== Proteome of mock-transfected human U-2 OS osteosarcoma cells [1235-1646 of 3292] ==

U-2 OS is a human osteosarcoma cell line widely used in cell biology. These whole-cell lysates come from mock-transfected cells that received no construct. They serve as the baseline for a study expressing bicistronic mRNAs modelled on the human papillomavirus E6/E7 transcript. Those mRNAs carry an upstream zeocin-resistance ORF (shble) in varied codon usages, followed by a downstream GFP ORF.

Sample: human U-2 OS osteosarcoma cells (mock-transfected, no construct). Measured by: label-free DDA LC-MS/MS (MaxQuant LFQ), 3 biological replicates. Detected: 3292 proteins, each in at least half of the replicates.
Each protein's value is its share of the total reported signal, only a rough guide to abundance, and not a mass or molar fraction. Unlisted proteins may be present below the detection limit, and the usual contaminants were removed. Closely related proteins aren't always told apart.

gene,accession,description,share (ppm),seen_in
SORD,Q00796,Sorbitol dehydrogenase,120,3/3
API5,Q9BZZ5,Apoptosis inhibitor 5,120,3/3
ELOC,Q15369,Elongin-C,120,3/3
ANXA3,P12429,Annexin A3,120,3/3
PTPA,Q15257,Serine/threonine-protein phosphatase 2A activator,120,3/3
NDC80,O14777,Kinetochore protein NDC80 homolog,120,3/3
CDH2,P19022,Cadherin-2,120,3/3
CYRIB,Q9NUQ9,CYFIP-related Rac1 interactor B,120,3/3
NDUFA11,Q86Y39,NADH dehydrogenase [ubiquinone] 1 alpha subcomplex subunit 11,120,3/3
BCAS2,O75934,Pre-mRNA-splicing factor SPF27,120,3/3
SEC24C,P53992,Protein transport protein Sec24C,120,3/3
MAPK14,Q16539,Mitogen-activated protein kinase 14,120,3/3
PAPSS1,O43252,Bifunctional 3'-phosphoadenosine 5'-phosphosulfate synthase 1,120,3/3
PSAP,P07602,Prosaposin,120,3/3
NNT,Q13423,"NAD(P) transhydrogenase, mitochondrial",120,3/3
HMGN2,P05204,Non-histone chromosomal protein HMG-17,120,3/3
ALDH18A1,P54886,Delta-1-pyrroline-5-carboxylate synthase,120,3/3
SPCS2,Q15005,Signal peptidase complex subunit 2,120,3/3
CYFIP1,Q7L576,Cytoplasmic FMR1-interacting protein 1,120,3/3
MRPL45,Q9BRJ2,Large ribosomal subunit protein mL45,120,3/3
PPIL2,Q13356,RING-type E3 ubiquitin-protein ligase PPIL2,120,3/3
ALDH2,P05091,"Aldehyde dehydrogenase, mitochondrial",120,3/3
RANBP10,Q6VN20,Ran-binding protein 10,120,3/3
HMGA1,P17096,High mobility group protein HMG-I/HMG-Y,120,3/3
NME7,Q9Y5B8,Nucleoside diphosphate kinase homolog 7,120,3/3
TRMT112,Q9UI30,Multifunctional methyltransferase subunit TRM112-like protein,120,3/3
SNX6,Q9UNH7,Sorting nexin-6,120,3/3
MCM6,Q14566,DNA replication licensing factor MCM6,120,3/3
MRPL39,Q9NYK5,Large ribosomal subunit protein mL39,120,3/3
MAT2B,Q9NZL9,Methionine adenosyltransferase 2 subunit beta,120,3/3
XPO5,Q9HAV4,Exportin-5,120,3/3
LSM8,O95777,U6 snRNA-associated Sm-like protein LSm8,120,3/3
NCAPD2,Q15021,Condensin complex subunit 1,120,3/3
NUP43,Q8NFH3,Nucleoporin Nup43,120,3/3
CRYZ,Q08257,Quinone oxidoreductase,120,3/3
CAT,P04040,Catalase,120,3/3
SPARC,P09486,SPARC,120,3/3
ERLIN1,O75477,Erlin-1,120,3/3
POLDIP2,Q9Y2S7,Polymerase delta-interacting protein 2,120,3/3
RRAS2,P62070,Ras-related protein R-Ras2,120,3/3
RNPS1,Q15287,RNA-binding protein with serine-rich domain 1,120,3/3
DHCR24,Q15392,Delta(24)-sterol reductase,120,3/3
CMPK1,P30085,UMP-CMP kinase,120,3/3
ATP6V1E1,P36543,V-type proton ATPase subunit E 1,120,3/3
STRN,O43815,Striatin,120,3/3
DPM1,O60762,Dolichol-phosphate mannosyltransferase subunit 1,120,3/3
DST,Q03001,Dystonin,120,3/3
PSMD9,O00233,26S proteasome non-ATPase regulatory subunit 9,120,3/3
PNN,Q9H307,Pinin,120,3/3
AAAS,Q9NRG9,Aladin,120,3/3
CSTF3,Q12996,Cleavage stimulation factor subunit 3,120,3/3
CSNK2A2,P19784,Casein kinase II subunit alpha',120,3/3
MOB4,Q9Y3A3,MOB-like protein phocein,120,3/3
UBE2Q1,Q7Z7E8,Ubiquitin-conjugating enzyme E2 Q1,120,3/3
IPO11,Q9UI26,Importin-11,120,3/3
MYBBP1A,Q9BQG0,Myb-binding protein 1A,120,3/3
CALB2,P22676,Calretinin,120,3/3
ARF5,P84085,ADP-ribosylation factor 5,120,3/3
PPP6C,O00743,Serine/threonine-protein phosphatase 6 catalytic subunit,120,3/3
AHNAK,Q09666,Neuroblast differentiation-associated protein AHNAK,120,3/3
NAPA,P54920,Alpha-soluble NSF attachment protein,110,3/3
ZMPSTE24,O75844,CAAX prenyl protease 1 homolog,110,3/3
KPNA6/KPNA5,O60684,Importin subunit alpha-7,110,3/3
SLC44A1,Q8WWI5,Choline transporter-like protein 1,110,3/3
MVD,P53602,Diphosphomevalonate decarboxylase,110,3/3
MBOAT7,Q96N66,Membrane-bound acylglycerophosphatidylinositol O-acyltransferase MBOAT7,110,3/3
GAR1,Q9NY12,H/ACA ribonucleoprotein complex subunit 1,110,3/3
PNPT1,Q8TCS8,"Polyribonucleotide nucleotidyltransferase 1, mitochondrial",110,3/3
PREB,Q9HCU5,Guanine nucleotide-exchange factor SEC12,110,3/3
GCN1,Q92616,Stalled ribosome sensor GCN1,110,3/3
PES1,O00541,Pescadillo homolog,110,3/3
AMPD2,Q01433,AMP deaminase 2,110,3/3
BOP1,Q14137,Ribosome biogenesis protein BOP1,110,3/3
MTA2,O94776,Metastasis-associated protein MTA2,110,3/3
PTGES2,Q9H7Z7,Prostaglandin E synthase 2,110,3/3
P4HA1,P13674,Prolyl 4-hydroxylase subunit alpha-1,110,3/3
FARSB,Q9NSD9,Phenylalanine--tRNA ligase beta subunit,110,3/3
H2AZ2/H2AZ1,Q71UI9,Histone H2A.V,110,3/3
NCAPG,Q9BPX3,Condensin complex subunit 3,110,3/3
HGS,O14964,Hepatocyte growth factor-regulated tyrosine kinase substrate,110,3/3
SLC29A1,Q99808,Equilibrative nucleoside transporter 1,110,3/3
EXOSC7,Q15024,Exosome complex component RRP42,110,3/3
ARL3,P36405,ADP-ribosylation factor-like protein 3,110,3/3
MOV10,Q9HCE1,Helicase MOV-10,110,3/3
CKAP5,Q14008,Cytoskeleton-associated protein 5,110,3/3
CPSF1,Q10570,Cleavage and polyadenylation specificity factor subunit 1,110,3/3
COPS4,Q9BT78,COP9 signalosome complex subunit 4,110,3/3
EML4,Q9HC35,Echinoderm microtubule-associated protein-like 4,110,3/3
SUCLG1,P53597,"Succinate--CoA ligase [ADP/GDP-forming] subunit alpha, mitochondrial",110,3/3
CBX1,P83916,Chromobox protein homolog 1,110,3/3
TOMM70,O94826,Mitochondrial import receptor subunit TOM70,110,3/3
PRCP,P42785,Lysosomal Pro-X carboxypeptidase,110,3/3
CHLSN,Q9BRJ6,Protein cholesin,110,3/3
NUP155,O75694,Nuclear pore complex protein Nup155,110,3/3
THRAP3,Q9Y2W1,Thyroid hormone receptor-associated protein 3,110,3/3
CUL4B,Q13620,Cullin-4B,110,3/3
PMPCB,O75439,Mitochondrial-processing peptidase subunit beta,110,3/3
GOLT1B,Q9Y3E0,Vesicle transport protein GOT1B,110,3/3
UFC1,Q9Y3C8,Ubiquitin-fold modifier-conjugating enzyme 1,110,3/3
CRYAB,P02511,Alpha-crystallin B chain,110,3/3
PDCD6IP,Q8WUM4,Programmed cell death 6-interacting protein,110,3/3
STAT3,P40763,Signal transducer and activator of transcription 3,110,3/3
POLR2C,P19387,DNA-directed RNA polymerase II subunit RPB3,110,3/3
PFKL,P17858,"ATP-dependent 6-phosphofructokinase, liver type",110,3/3
PCYT2,Q99447,Ethanolamine-phosphate cytidylyltransferase,110,3/3
SRP68,Q9UHB9,Signal recognition particle subunit SRP68,110,3/3
NOSIP,Q9Y314,Nitric oxide synthase-interacting protein,110,3/3
EHD1,Q9H4M9,EH domain-containing protein 1,110,3/3
PCBD1,P61457,Pterin-4-alpha-carbinolamine dehydratase,110,3/3
CADM4,Q8NFZ8,Cell adhesion molecule 4,110,3/3
MRTO4,Q9UKD2,mRNA turnover protein 4 homolog,110,3/3
IDE,P14735,Insulin-degrading enzyme,110,3/3
FPPCON_XP_001252647,FPPCON_XP_001252647,,110,3/3
IFI16,Q16666,Gamma-interferon-inducible protein 16,110,3/3
EIF3J,O75822,Eukaryotic translation initiation factor 3 subunit J,110,3/3
MRPL46,Q9H2W6,Large ribosomal subunit protein mL46,110,3/3
CAVIN1,Q6NZI2,Caveolae-associated protein 1,110,3/3
SUMO1,P63165,Small ubiquitin-related modifier 1,110,3/3
PROCR,Q9UNN8,Endothelial protein C receptor,110,3/3
PCYOX1,Q9UHG3,Prenylcysteine oxidase 1,110,3/3
MTREX,P42285,Exosome RNA helicase MTR4,110,3/3
HP1BP3,Q5SSJ5,Heterochromatin protein 1-binding protein 3,110,3/3
ARF6,P62330,ADP-ribosylation factor 6,110,3/3
NDUFB10,O96000,NADH dehydrogenase [ubiquinone] 1 beta subcomplex subunit 10,110,3/3
FTSJ3,Q8IY81,pre-rRNA 2'-O-ribose RNA methyltransferase FTSJ3,110,3/3
BAZ1B,Q9UIG0,Tyrosine-protein kinase BAZ1B,110,3/3
NUF2,Q9BZD4,Kinetochore protein Nuf2,110,3/3
NEDD4,P46934,E3 ubiquitin-protein ligase NEDD4,110,2/3
TRMT10C,Q7L0Y3,tRNA methyltransferase 10 homolog C,110,3/3
ADAR,P55265,Double-stranded RNA-specific adenosine deaminase,110,3/3
PTPN1,P18031,Tyrosine-protein phosphatase non-receptor type 1,110,3/3
SIGMAR1,Q99720,Sigma non-opioid intracellular receptor 1,110,3/3
CERS2,Q96G23,Ceramide synthase 2,110,3/3
HLA-C,P10321,"HLA class I histocompatibility antigen, C alpha chain",110,3/3
GBA1,P04062,Lysosomal acid glucosylceramidase,110,3/3
OGDH,Q02218,2-oxoglutarate dehydrogenase complex component E1,110,3/3
SACS,Q9NZJ4,Sacsin,110,3/3
MTHFD2,P13995,"Bifunctional methylenetetrahydrofolate dehydrogenase/cyclohydrolase, mitochondrial",110,3/3
TACO1,Q9BSH4,Translational activator of cytochrome c oxidase 1,110,3/3
DHRS7,Q9Y394,Dehydrogenase/reductase SDR family member 7,110,3/3
LAMTOR3,Q9UHA4,Ragulator complex protein LAMTOR3,110,3/3
PTK7,Q13308,Inactive tyrosine-protein kinase 7,110,3/3
COL12A1,Q99715,Collagen alpha-1(XII) chain,110,3/3
SEC22B,O75396,Vesicle-trafficking protein SEC22b,110,3/3
UFM1,P61960,Ubiquitin-fold modifier 1,110,3/3
REEP5,Q00765,Receptor expression-enhancing protein 5,110,3/3
FADS2,O95864,Acyl-CoA 6-desaturase,110,3/3
QPRT,Q15274,Nicotinate-nucleotide pyrophosphorylase [carboxylating],110,3/3
ATP6V1B2,P21281,"V-type proton ATPase subunit B, brain isoform",110,3/3
SRPK1,Q96SB4,SRSF protein kinase 1,110,3/3
PRPF6,O94906,Pre-mRNA-processing factor 6,110,3/3
QDPR,P09417,Dihydropteridine reductase,100,3/3
CBS,P35520,Cystathionine beta-synthase,100,3/3
AASDHPPT,Q9NRN7,L-aminoadipate-semialdehyde dehydrogenase-phosphopantetheinyl transferase,100,3/3
H2AX/H2AC1,P16104,Histone H2AX,100,3/3
SF3B2,Q13435,Splicing factor 3B subunit 2,100,3/3
CWC27,Q6UX04,Spliceosome-associated protein CWC27 homolog,100,3/3
ITGB5,P18084,Integrin beta-5,100,3/3
EFHD2,Q96C19,EF-hand domain-containing protein D2,100,3/3
NUP37,Q8NFH4,Nucleoporin Nup37,100,3/3
BAX,Q07812,Apoptosis regulator BAX,100,3/3
NUDT1,P36639,Oxidized purine nucleoside triphosphate hydrolase,100,3/3
TOP2B,Q02880,DNA topoisomerase 2-beta,100,3/3
NT5C2,P49902,Cytosolic purine 5'-nucleotidase,100,3/3
TIPRL,O75663,TIP41-like protein,100,3/3
NUP98,P52948,Nuclear pore complex protein Nup98-Nup96,100,3/3
PRIM2,P49643,DNA primase large subunit,100,3/3
OSBP,P22059,Oxysterol-binding protein 1,100,3/3
TIGAR,Q9NQ88,"Fructose-2,6-bisphosphatase TIGAR",100,3/3
TUFM,P49411,"Elongation factor Tu, mitochondrial",100,3/3
DNMT1,P26358,DNA (cytosine-5)-methyltransferase 1,100,3/3
IPO4,Q8TEX9,Importin-4,100,3/3
PSME4,Q14997,Proteasome activator complex subunit 4,100,3/3
QKI,Q96PU8,KH domain-containing RNA-binding protein QKI,100,3/3
SUGT1,Q9Y2Z0,Protein SGT1 homolog,100,3/3
PRKAG1,P54619,5'-AMP-activated protein kinase subunit gamma-1,100,3/3
PIH1D1,Q9NWS0,PIH1 domain-containing protein 1,100,3/3
PLOD3,O60568,Multifunctional procollagen lysine hydroxylase and glycosyltransferase LH3,100,3/3
NIF3L1,Q9GZT8,NIF3-like protein 1,100,3/3
SEC23B,Q15437,Protein transport protein Sec23B,100,3/3
ARHGAP12,Q8IWW6,Rho GTPase-activating protein 12,100,2/3
MYO1B,O43795,Unconventional myosin-Ib,100,3/3
BLM,P54132,RecQ-like DNA helicase BLM,100,2/3
SNX12,Q9UMY4,Sorting nexin-12,100,3/3
COPS5,Q92905,COP9 signalosome complex subunit 5,100,3/3
NCKAP1,Q9Y2A7,Nck-associated protein 1,100,3/3
ILVBL,A1L0T0,2-hydroxyacyl-CoA lyase 2,100,3/3
NDUFA9,Q16795,"NADH dehydrogenase [ubiquinone] 1 alpha subcomplex subunit 9, mitochondrial",100,3/3
DTD1,Q8TEA8,D-aminoacyl-tRNA deacylase 1,100,3/3
EPB41L3,Q9Y2J2,Band 4.1-like protein 3,100,3/3
LSM6,P62312,U6 snRNA-associated Sm-like protein LSm6,100,3/3
NOL6,Q9H6R4,Nucleolar protein 6,100,3/3
MT-ATP6,P00846,ATP synthase F(0) complex subunit a,100,2/3
NSUN2,Q08J23,RNA cytosine C(5)-methyltransferase NSUN2,100,3/3
SCYL1,Q96KG9,N-terminal kinase-like protein,100,2/3
PPM1A,P35813,Protein phosphatase 1A,100,3/3
CRABP2,P29373,Cellular retinoic acid-binding protein 2,100,3/3
STAT1,P42224,Signal transducer and activator of transcription 1-alpha/beta,99,3/3
IPO9,Q96P70,Importin-9,99,3/3
DNAJC7,Q99615,DnaJ homolog subfamily C member 7,99,3/3
PNPO,Q9NVS9,Pyridoxine-5'-phosphate oxidase,99,3/3
PDS5A,Q29RF7,Sister chromatid cohesion protein PDS5 homolog A,99,3/3
PYGL,P06737,"Glycogen phosphorylase, liver form",99,3/3
LUC7L2,Q9Y383,Putative RNA-binding protein Luc7-like 2,99,3/3
NOMO3/NOMO2,P69849,BOS complex subunit NOMO3,99,3/3
RAP2B,P61225,Ras-related protein Rap-2b,98,3/3
SRRT,Q9BXP5,Serrate RNA effector molecule homolog,98,3/3
DDAH1,O94760,"N(G),N(G)-dimethylarginine dimethylaminohydrolase 1",98,3/3
TCEA1,P23193,Transcription elongation factor A protein 1,98,3/3
POLR1C,O15160,DNA-directed RNA polymerases I and III subunit RPAC1,98,3/3
TSPYL5,Q86VY4,Testis-specific Y-encoded-like protein 5,98,3/3
FPPCON_ENSBTAP00000024146,FPPCON_ENSBTAP00000024146,,98,3/3
CUL4A,Q13619,Cullin-4A,98,3/3
CSRP2,Q16527,Cysteine and glycine-rich protein 2,97,3/3
KIF23,Q02241,Kinesin-like protein KIF23,97,3/3
PITHD1,Q9GZP4,PITH domain-containing protein 1,97,3/3
MRPS35,P82673,Small ribosomal subunit protein mS35,97,3/3
EIF3F,O00303,Eukaryotic translation initiation factor 3 subunit F,97,3/3
IQGAP3,Q86VI3,Ras GTPase-activating-like protein IQGAP3,97,3/3
UBE2R2,Q712K3,Ubiquitin-conjugating enzyme E2 R2,97,3/3
ISOC1,Q96CN7,Isochorismatase domain-containing protein 1,97,3/3
CBX5,P45973,Chromobox protein homolog 5,97,3/3
BANF1,O75531,Barrier-to-autointegration factor,97,3/3
CNOT1,A5YKK6,CCR4-NOT transcription complex subunit 1,97,3/3
BIN1,O00499,Myc box-dependent-interacting protein 1,97,3/3
PARP14,Q460N5,Protein mono-ADP-ribosyltransferase PARP14,96,3/3
PSMD10,O75832,26S proteasome non-ATPase regulatory subunit 10,96,3/3
NDUFB9,Q9Y6M9,NADH dehydrogenase [ubiquinone] 1 beta subcomplex subunit 9,96,3/3
SAE1,Q9UBE0,SUMO-activating enzyme subunit 1,96,3/3
PAPOLA,P51003,Poly(A) polymerase alpha,96,3/3
KLC1,Q07866,Kinesin light chain 1,96,3/3
PPP2R5D,Q14738,Serine/threonine-protein phosphatase 2A 56 kDa regulatory subunit delta isoform,96,3/3
YTHDF2,Q9Y5A9,YTH domain-containing family protein 2,96,3/3
SPR,P35270,Sepiapterin reductase,96,3/3
CASK,O14936,Peripheral plasma membrane protein CASK,96,3/3
CLTB,P09497,Clathrin light chain B,96,3/3
MRPL21,Q7Z2W9,Large ribosomal subunit protein bL21m,95,3/3
TPP2,P29144,Tripeptidyl-peptidase 2,95,3/3
ABLIM1,O14639,Actin-binding LIM protein 1,95,3/3
ADPGK,Q9BRR6,ADP-dependent glucokinase,95,3/3
TSR1,Q2NL82,Pre-rRNA-processing protein TSR1 homolog,95,3/3
PRIM1,P49642,DNA primase small subunit,95,3/3
CTNNBL1,Q8WYA6,Beta-catenin-like protein 1,95,3/3
SSRP1,Q08945,FACT complex subunit SSRP1,95,3/3
HIBADH,P31937,"3-hydroxyisobutyrate dehydrogenase, mitochondrial",95,3/3
LARP1,Q6PKG0,La-related protein 1,95,3/3
MRC2,Q9UBG0,C-type mannose receptor 2,94,3/3
IST1,P53990,IST1 homolog,94,3/3
CPA4,Q9UI42,Carboxypeptidase A4,94,3/3
RAP1GDS1,P52306,Rap1 GTPase-GDP dissociation stimulator 1,94,3/3
RBM4,Q9BWF3,RNA-binding protein 4,94,3/3
MRPS22,P82650,Small ribosomal subunit protein mS22,94,3/3
MBNL1,Q9NR56,Muscleblind-like protein 1,94,3/3
NEDD8,Q15843,Ubiquitin-like protein NEDD8,94,3/3
RRP9,O43818,U3 small nucleolar RNA-interacting protein 2,94,3/3
FEN1,P39748,Flap endonuclease 1,94,3/3
AK1,P00568,Adenylate kinase isoenzyme 1,94,3/3
LSM12,Q3MHD2,Protein LSM12,93,3/3
MAGEB2,O15479,Melanoma-associated antigen B2,93,3/3
MRPL19,P49406,Large ribosomal subunit protein bL19m,93,3/3
RRAS,P10301,Ras-related protein R-Ras,93,3/3
ABCF1,Q8NE71,ATP-binding cassette sub-family F member 1,93,3/3
U2SURP,O15042,U2 snRNP-associated SURP motif-containing protein,93,3/3
CLPTM1,O96005,Putative lipid scramblase CLPTM1,93,3/3
ASF1A,Q9Y294,Histone chaperone ASF1A,93,3/3
ARHGEF2,Q92974,Rho guanine nucleotide exchange factor 2,93,3/3
RPRD1B,Q9NQG5,Regulation of nuclear pre-mRNA domain-containing protein 1B,93,3/3
NSF,P46459,Vesicle-fusing ATPase,92,3/3
GPX8,Q8TED1,Probable glutathione peroxidase 8,92,3/3
CAPZA2,P47755,F-actin-capping protein subunit alpha-2,92,3/3
PRKAR2A,P13861,cAMP-dependent protein kinase type II-alpha regulatory subunit,92,3/3
PFKM,P08237,"ATP-dependent 6-phosphofructokinase, muscle type",92,3/3
CCNB1,P14635,G2/mitotic-specific cyclin-B1,92,3/3
FAM3C,Q92520,Protein FAM3C,92,3/3
PIAS1,O75925,E3 SUMO-protein ligase PIAS1,92,2/3
DYNC1LI1,Q9Y6G9,Cytoplasmic dynein 1 light intermediate chain 1,91,3/3
EIF2AK2,P19525,"Interferon-induced, double-stranded RNA-activated protein kinase",91,3/3
RAB35,Q15286,Ras-related protein Rab-35,91,3/3
SPAG9,O60271,C-Jun-amino-terminal kinase-interacting protein 4,91,3/3
HIP1R,O75146,Huntingtin-interacting protein 1-related protein,91,3/3
ATP5PO,P48047,"ATP synthase peripheral stalk subunit OSCP, mitochondrial",91,3/3
DHX36,Q9H2U1,ATP-dependent DNA/RNA helicase DHX36,91,3/3
TXN2,Q99757,"Thioredoxin, mitochondrial",91,2/3
ACIN1,Q9UKV3,Apoptotic chromatin condensation inducer in the nucleus,91,3/3
TTC1,Q99614,Tetratricopeptide repeat protein 1,91,3/3
PPID,Q08752,Peptidyl-prolyl cis-trans isomerase D,91,3/3
HUWE1,Q7Z6Z7,E3 ubiquitin-protein ligase HUWE1,91,3/3
TBCE,Q15813,Tubulin-specific chaperone E,91,3/3
SUN2,Q9UH99,SUN domain-containing protein 2,91,3/3
PSMD8,P48556,26S proteasome non-ATPase regulatory subunit 8,90,3/3
TCERG1,O14776,Transcription elongation regulator 1,90,3/3
MRPS16,Q9Y3D3,Small ribosomal subunit protein bS16m,90,3/3
ACAP1,Q15027,"Arf-GAP with coiled-coil, ANK repeat and PH domain-containing protein 1",90,2/3
GRPEL1,Q9HAV7,"GrpE protein homolog 1, mitochondrial",90,3/3
KDELR2,P33947,ER lumen protein-retaining receptor 2,90,2/3
ASAH1,Q13510,Acid ceramidase,90,2/3
NOC2L,Q9Y3T9,Nucleolar complex protein 2 homolog,90,3/3
VAMP3/VAMP2,Q15836,Vesicle-associated membrane protein 3,89,3/3
RTN1,Q16799,Reticulon-1,89,3/3
XPOT,O43592,Exportin-T,89,3/3
EMG1,Q92979,Ribosomal RNA small subunit methyltransferase NEP1,89,3/3
TMX3,Q96JJ7,Protein disulfide-isomerase TMX3,89,3/3
C11orf68,Q9H3H3,UPF0696 protein C11orf68,89,3/3
LAMC1,P11047,Laminin subunit gamma-1,89,3/3
RFC5,P40937,Replication factor C subunit 5,89,3/3
FAHD1,Q6P587,"Oxaloacetate tautomerase FAHD1, mitochondrial",89,3/3
HIBCH,Q6NVY1,"3-hydroxyisobutyryl-CoA hydrolase, mitochondrial",89,3/3
UBE2M,P61081,NEDD8-conjugating enzyme Ubc12,88,3/3
PRRC1,Q96M27,Protein PRRC1,88,3/3
EPHA2,P29317,Ephrin type-A receptor 2,88,3/3
BUD31,P41223,Protein BUD31 homolog,88,3/3
SGTA,O43765,Small glutamine-rich tetratricopeptide repeat-containing protein alpha,88,3/3
RAB18,Q9NP72,Ras-related protein Rab-18,88,3/3
SMARCA4,P51532,SWI/SNF-related matrix-associated actin-dependent regulator of chromatin subfamily A member 4,87,3/3
RPS5,P46782,Small ribosomal subunit protein uS7,87,3/3
MRPL4,Q9BYD3,Large ribosomal subunit protein uL4m,87,3/3
RNF2,Q99496,E3 ubiquitin-protein ligase RING2,87,3/3
PSMB8,P28062,Proteasome subunit beta type-8,87,3/3
MRPS7,Q9Y2R9,Small ribosomal subunit protein uS7m,87,3/3
PFDN5,Q99471,Prefoldin subunit 5,87,3/3
AP3B1,O00203,AP-3 complex subunit beta-1,86,3/3
NUP88,Q99567,Nuclear pore complex protein Nup88,86,3/3
MAPK3,P27361,Mitogen-activated protein kinase 3,86,3/3
MAGT1,Q9H0U3,Dolichyl-diphosphooligosaccharide--protein glycosyltransferase subunit MAGT1,86,3/3
ARMT1,Q9H993,Damage-control phosphatase ARMT1,86,3/3
POLR2E,P19388,"DNA-directed RNA polymerases I, II, and III subunit RPABC1",86,3/3
SLC30A1,Q9Y6M5,Proton-coupled zinc antiporter SLC30A1,86,3/3
S100A11,P31949,Protein S100-A11,86,3/3
ZMYM4,Q5VZL5,Zinc finger MYM-type protein 4,86,3/3
IARS2,Q9NSE4,"Isoleucine--tRNA ligase, mitochondrial",86,3/3
ROCK2,O75116,Rho-associated protein kinase 2,85,3/3
SCCPDH,Q8NBX0,Saccharopine dehydrogenase-like oxidoreductase,85,3/3
MT1F,P04733,Metallothionein-1F,85,3/3
CISD1,Q9NZ45,CDGSH iron-sulfur domain-containing protein 1,85,3/3
NDUFS3,O75489,"NADH dehydrogenase [ubiquinone] iron-sulfur protein 3, mitochondrial",85,3/3
UBTF,P17480,Nucleolar transcription factor 1,85,3/3
SH3BGRL,O75368,Adapter SH3BGRL,85,3/3
PURB,Q96QR8,Transcriptional regulator protein Pur-beta,85,3/3
SMARCAD1,Q9H4L7,SWI/SNF-related matrix-associated actin-dependent regulator of chromatin subfamily A containing DEAD/H box 1,85,3/3
SRP54,P61011,Signal recognition particle subunit SRP54,85,3/3
DHCR7,Q9UBM7,7-dehydrocholesterol reductase,85,3/3
COPS7A,Q9UBW8,COP9 signalosome complex subunit 7a,84,3/3
VPS45,Q9NRW7,Vacuolar protein sorting-associated protein 45,84,2/3
GMPPB,Q9Y5P6,Mannose-1-phosphate guanylyltransferase catalytic subunit beta,84,3/3
NDUFV1,P49821,"NADH dehydrogenase [ubiquinone] flavoprotein 1, mitochondrial",84,3/3
AAMP,Q13685,Angio-associated migratory cell protein,84,3/3
GSDME,O60443,Gasdermin-E,84,3/3
PRPS2,P11908,Ribose-phosphate pyrophosphokinase 2,84,3/3
DDB2,Q92466,DNA damage-binding protein 2,84,3/3
ZW10,O43264,Centromere/kinetochore protein zw10 homolog,84,3/3
BAIAP2,Q9UQB8,BAR/IMD domain-containing adapter protein 2,84,3/3
AKR7A2,O43488,Aflatoxin B1 aldehyde reductase member 2,84,3/3
TTLL12,Q14166,Tubulin--tyrosine ligase-like protein 12,84,3/3
PARVA,Q9NVD7,Alpha-parvin,84,3/3
DDX18,Q9NVP1,ATP-dependent RNA helicase DDX18,83,3/3
NT5C,Q8TCD5,"5'(3')-deoxyribonucleotidase, cytosolic type",83,3/3
MRPL37,Q9BZE1,Large ribosomal subunit protein mL37,83,3/3
USP39,Q53GS9,Ubiquitin carboxyl-terminal hydrolase 39,83,3/3
NUP50,Q9UKX7,Nuclear pore complex protein Nup50,83,3/3
NUP54,Q7Z3B4,Nucleoporin p54,83,3/3
CHMP4A,Q9BY43,Charged multivesicular body protein 4a,83,3/3
DYNLT3,P51808,Dynein light chain Tctex-type 3,83,3/3
DOCK7,Q96N67,Dedicator of cytokinesis protein 7,83,3/3
TECR,Q9NZ01,Very-long-chain enoyl-CoA reductase,83,3/3
ACADM,P11310,"Medium-chain specific acyl-CoA dehydrogenase, mitochondrial",83,3/3
AAGAB,Q6PD74,Alpha- and gamma-adaptin-binding protein p34,83,3/3
TMEM97,Q5BJF2,Sigma intracellular receptor 2,83,3/3
OXCT1,P55809,"Succinyl-CoA:3-ketoacid coenzyme A transferase 1, mitochondrial",83,3/3
COX6B1,P14854,Cytochrome c oxidase subunit 6B1,83,3/3
ACACA,Q13085,Acetyl-CoA carboxylase 1,83,3/3
BUD23,O43709,18S rRNA (guanine-N(7))-methyltransferase,83,2/3
KDM1A,O60341,Lysine-specific histone demethylase 1A,83,3/3
ABCF2,Q9UG63,ATP-binding cassette sub-family F member 2,83,3/3
VKORC1L1,Q8N0U8,Vitamin K epoxide reductase complex subunit 1-like protein 1,82,3/3
ABHD10,Q9NUJ1,"Palmitoyl-protein thioesterase ABHD10, mitochondrial",82,3/3
YES1,P07947,Tyrosine-protein kinase Yes,82,3/3
WBP2,Q969T9,WW domain-binding protein 2,82,3/3
SNX1,Q13596,Sorting nexin-1,82,3/3
MARS1,P56192,"Methionine--tRNA ligase, cytoplasmic",82,3/3
CPNE1,Q99829,Copine-1,82,3/3
GUSB,P08236,Beta-glucuronidase,82,3/3
MACF1,Q9UPN3,"Microtubule-actin cross-linking factor 1, isoforms 1/2/3/4/5",82,3/3
FANCI,Q9NVI1,Fanconi anemia group I protein,82,3/3
DYNLL2,Q96FJ2,"Dynein light chain 2, cytoplasmic",82,3/3
SERPINB6,P35237,Serpin B6,82,3/3
GAMT,Q14353,Guanidinoacetate N-methyltransferase,82,3/3
RELA,Q04206,Transcription factor p65,82,3/3
BRIX1,Q8TDN6,Ribosome biogenesis protein BRX1 homolog,82,3/3
DYNLRB1/DYNLRB2,Q9NP97,Dynein light chain roadblock-type 1,81,3/3
MRPL1,Q9BYD6,Large ribosomal subunit protein uL1m,81,3/3
IDH3G,P51553,"Isocitrate dehydrogenase [NAD] subunit gamma, mitochondrial",81,3/3
BCAM,P50895,Basal cell adhesion molecule,81,3/3
TTC4,O95801,Tetratricopeptide repeat protein 4,81,3/3
RRP12,Q5JTH9,RRP12-like protein,81,3/3
ATP2B1,P20020,Plasma membrane calcium-transporting ATPase 1,81,3/3
NDUFV2,P19404,"NADH dehydrogenase [ubiquinone] flavoprotein 2, mitochondrial",81,3/3
ILK,Q13418,Scaffold protein ILK,81,3/3
PTMS,P20962,Parathymosin,81,3/3
BAG6,P46379,Large proline-rich protein BAG6,81,3/3
NHLRC2,Q8NBF2,NHL repeat-containing protein 2,81,3/3
NCAPH,Q15003,Condensin complex subunit 2,81,3/3
DNAJC10,Q8IXB1,DnaJ homolog subfamily C member 10,81,3/3
ITGA5,P08648,Integrin alpha-5,80,3/3
PPP6R3,Q5H9R7,Serine/threonine-protein phosphatase 6 regulatory subunit 3,80,3/3
CHCHD3,Q9NX63,MICOS complex subunit MIC19,80,3/3
CMSS1,Q9BQ75,Protein CMSS1,80,3/3
ARHGAP29,Q52LW3,Rho GTPase-activating protein 29,80,3/3
PICALM,Q13492,Phosphatidylinositol-binding clathrin assembly protein,80,3/3
TUBA3C/TUBA3D/TUBA3E,P0DPH7,Tubulin alpha-3C chain,80,3/3
NAMPT,P43490,Nicotinamide phosphoribosyltransferase,80,3/3
EIF4E2,O60573,Eukaryotic translation initiation factor 4E type 2,80,3/3
HSD17B12,Q53GQ0,Very-long-chain 3-oxoacyl-CoA reductase,80,3/3